Streptomyces coelicolor Putative threonylcarbamoyl-AMP synthase (SCO5362)

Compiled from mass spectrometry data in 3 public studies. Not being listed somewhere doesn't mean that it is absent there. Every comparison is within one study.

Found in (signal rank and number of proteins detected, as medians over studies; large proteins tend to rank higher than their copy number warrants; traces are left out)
• cultured cells: no. 1100 of 2000 (3 studies, 910 to 1100)

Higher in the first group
• strain 2H1A vs wild type, in Streptomyces coelicolor colonies grown on SFM agar: 1.7-fold (n=3)

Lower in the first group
• strain 2H1I vs wild type, in Streptomyces coelicolor colonies grown on SFM agar: 2.7-fold (n=3)
• strain 9H1A vs wild type, in Streptomyces coelicolor colonies grown on SFM agar: 1.9-fold (n=3)